## si:ch211-235e9.8 protein MGARP-like in Danio rerio

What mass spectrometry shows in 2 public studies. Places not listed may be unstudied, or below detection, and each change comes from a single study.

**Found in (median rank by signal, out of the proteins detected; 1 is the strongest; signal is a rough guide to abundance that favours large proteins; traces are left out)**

ventricle	no. 1200 of 5000 (1 study)
embryo	no. 1500 of 7700 (1 study)
atrium	no. 1300 of 5300 (1 study)